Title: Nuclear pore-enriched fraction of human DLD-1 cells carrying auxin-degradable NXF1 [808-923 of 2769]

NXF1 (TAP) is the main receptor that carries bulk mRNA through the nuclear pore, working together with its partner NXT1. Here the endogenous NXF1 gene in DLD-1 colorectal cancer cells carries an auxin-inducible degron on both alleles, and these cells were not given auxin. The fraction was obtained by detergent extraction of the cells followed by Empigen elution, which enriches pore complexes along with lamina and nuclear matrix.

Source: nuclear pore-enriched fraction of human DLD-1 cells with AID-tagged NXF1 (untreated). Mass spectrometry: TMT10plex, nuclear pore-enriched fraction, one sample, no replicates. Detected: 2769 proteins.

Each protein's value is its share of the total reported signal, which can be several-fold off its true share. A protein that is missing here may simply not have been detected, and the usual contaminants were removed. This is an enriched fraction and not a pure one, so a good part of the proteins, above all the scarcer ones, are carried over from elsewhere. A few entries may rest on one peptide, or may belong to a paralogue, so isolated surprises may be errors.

Chromatin modification-related protein MEAF6 (MEAF6): 0.019%; Non-selective voltage-gated ion channel VDAC3 (VDAC3): 0.019%; Serine/threonine-protein kinase MARK2 (MARK2): 0.019%; Tyrosine-protein phosphatase non-receptor type 2 (PTPN2): 0.019%; Probable helicase senataxin (SETX): 0.019%; Negative elongation factor E (NELFE): 0.019%; Histone-lysine N-methyltransferase 2C (KMT2C): 0.019%; Replication factor C subunit 4 (RFC4): 0.019%; ATP-binding cassette sub-family E member 1 (ABCE1): 0.019%; Centrosomal protein of 170 kDa protein B (CEP170B): 0.019%; Centrosomal protein of 192 kDa (CEP192): 0.019%; Calponin-2 (CNN2): 0.019%; V-type proton ATPase catalytic subunit A (ATP6V1A): 0.019%; Septin-10 (SEPTIN10): 0.019%; Cleavage and polyadenylation specificity factor subunit 4 (CPSF4): 0.019%.
DnaJ homolog subfamily A member 2 (DNAJA2): 0.019%; Transitional endoplasmic reticulum ATPase (VCP): 0.019%; Histone-lysine N-methyltransferase NSD2 (NSD2): 0.019%; Inositol 1,4,5-trisphosphate-gated calcium channel ITPR3 (ITPR3): 0.018%; Eukaryotic peptide chain release factor subunit 1 (ETF1): 0.018%; BRCA1-A complex subunit RAP80 (UIMC1): 0.018%; Cleavage and polyadenylation specificity factor subunit 3 (CPSF3): 0.018%; Integrin alpha-V (ITGAV): 0.018%; Serine/threonine-protein kinase tousled-like 1 (TLK1): 0.018%; Ataxin-2 (ATXN2): 0.018%; BEN domain-containing protein 3 (BEND3): 0.018%; Clathrin light chain A (CLTA): 0.018%; Unconventional myosin-Vb (MYO5B): 0.018%; PAX3- and PAX7-binding protein 1 (PAXBP1): 0.018%; Liprin-beta-1 (PPFIBP1): 0.018%.
Pleckstrin homology domain-containing family A member 6 (PLEKHA6): 0.018%; Pre-mRNA-splicing factor CWC22 homolog (CWC22): 0.018%; DAZ-associated protein 1 (DAZAP1): 0.018%; Serine hydroxymethyltransferase, mitochondrial (SHMT2): 0.018%; C2 domain-containing protein 5 (C2CD5): 0.018%; SPATS2-like protein (SPATS2L): 0.018%; Histone-lysine N-methyltransferase SUV39H2 (SUV39H2): 0.018%; High mobility group nucleosome-binding domain-containing protein 3 (HMGN3): 0.018%; Tight junction protein ZO-3 (TJP3): 0.018%; Integrin alpha-6 (ITGA6): 0.018%; Tyrosine-protein kinase Yes (YES1): 0.018%; Bromodomain-containing protein 9 (BRD9): 0.018%; Cell migration-inducing and hyaluronan-binding protein (CEMIP): 0.018%; Lysine-specific demethylase 9 (RSBN1): 0.018%; Interferon-induced, double-stranded RNA-activated protein kinase (EIF2AK2): 0.018%.
Serine/arginine-rich splicing factor 6 (SRSF6): 0.018%; Chromobox protein homolog 1 (CBX1): 0.017%; Tubulin beta-6 chain (TUBB6): 0.017%; Pyrroline-5-carboxylate reductase 1, mitochondrial (PYCR1): 0.017%; Beta/gamma crystallin domain-containing protein 2 (CRYBG2): 0.017%; Transcription factor 20 (TCF20): 0.017%; Rho-associated protein kinase 2 (ROCK2): 0.017%; Caspase activity and apoptosis inhibitor 1 (CAAP1): 0.017%; Protein regulator of cytokinesis 1 (PRC1): 0.017%; 28S rRNA (uridine-N(3))-methyltransferase (SPOUT1): 0.017%; RecQ-like DNA helicase BLM (BLM): 0.017%; Myoferlin (MYOF): 0.017%; SWI/SNF-related matrix-associated actin-dependent regulator of chromatin subfamily B member 1 (SMARCB1): 0.017%; Receptor-type tyrosine-protein phosphatase kappa (PTPRK): 0.017%; KAT8 regulatory NSL complex subunit 1 (KANSL1): 0.017%.
Splicing factor 3A subunit 2 (SF3A2): 0.017%; BRCA1-associated RING domain protein 1 (BARD1): 0.017%; Cyclin-K (CCNK): 0.017%; Small nuclear ribonucleoprotein Sm D3 (SNRPD3): 0.017%; Glutamate-rich WD repeat-containing protein 1 (GRWD1): 0.017%; DNA-binding protein SATB2 (SATB2): 0.017%; RNA polymerase-associated protein RTF1 homolog (RTF1): 0.017%; Synaptotagmin-like protein 2 (SYTL2): 0.017%; Dedicator of cytokinesis protein 8 (DOCK8): 0.017%; SH3 domain-containing protein 19 (SH3D19): 0.017%; TBC1 domain family member 10B (TBC1D10B): 0.017%; Sciellin (SCEL): 0.017%; Transformer-2 protein homolog beta (TRA2B): 0.017%; E3 ubiquitin-protein ligase UHRF2 (UHRF2): 0.017%; Nuclear speckle splicing regulatory protein 1 (NSRP1): 0.017%.
Splicing factor 45 (RBM17): 0.017%; General transcription factor IIH subunit 1 (GTF2H1): 0.017%; Survival of motor neuron-related-splicing factor 30 (SMNDC1): 0.017%; Mediator of RNA polymerase II transcription subunit 15 (MED15): 0.017%; mRNA export factor GLE1 (GLE1): 0.017%; Calcyclin-binding protein (CACYBP): 0.017%; 2,4-dienoyl-CoA reductase [(3E)-enoyl-CoA-producing], mitochondrial (DECR1): 0.017%; Tripeptidyl-peptidase 2 (TPP2): 0.017%; Anillin (ANLN): 0.016%; Nucleolar protein 14 (NOP14): 0.016%; Actin nucleation-promoting factor WASL (WASL): 0.016%; Splicing factor, suppressor of white-apricot homolog (SFSWAP): 0.016%; Transcription initiation factor IIE subunit beta (GTF2E2): 0.016%; Actin, cytoplasmic 2 (ACTG1): 0.016%; Protein Shroom2 (SHROOM2): 0.016%.
Small ribosomal subunit protein uS3 (RPS3): 0.016%; tRNA (adenine(58)-N(1))-methyltransferase non-catalytic subunit TRM6 (TRMT6): 0.016%; Ankyrin repeat domain-containing protein 11 (ANKRD11): 0.016%; Carnitine O-acetyltransferase (CRAT): 0.016%; Four and a half LIM domains protein 2 (FHL2): 0.016%; FERM, ARHGEF and pleckstrin domain-containing protein 1 (FARP1): 0.016%; PHD finger-like domain-containing protein 5A (PHF5A): 0.016%; TATA-binding protein-associated factor 172 (BTAF1): 0.016%; Pre-mRNA-splicing factor 38B (PRPF38B): 0.016%; RNA-binding protein 6 (RBM6): 0.016%; Translation machinery-associated protein 16 (TMA16): 0.016%; USP6 N-terminal-like protein (USP6NL): 0.016%; Heterogeneous nuclear ribonucleoprotein D-like (HNRNPDL): 0.016%; Thymocyte nuclear protein 1 (THYN1): 0.016%; Peptidyl-prolyl cis-trans isomerase F, mitochondrial (PPIF): 0.016%.
Transferrin receptor protein 1 (TFRC): 0.016%; E3 SUMO-protein ligase NSE2 (NSMCE2): 0.016%; Phosphatidylinositol-binding clathrin assembly protein (PICALM): 0.016%; PIN2/TERF1-interacting telomerase inhibitor 1 (PINX1): 0.016%; Exosome complex component RRP40 (EXOSC3): 0.016%; Phospholipid-transporting ATPase IC (ATP8B1): 0.016%; Exosome complex component RRP45 (EXOSC9): 0.016%; CCN family member 2 (CCN2): 0.015%; Importin subunit beta-1 (KPNB1): 0.015%; UDP-N-acetylglucosamine--peptide N-acetylglucosaminyltransferase 110 kDa subunit (OGT): 0.015%; Sentrin-specific protease 1 (SENP1): 0.015%.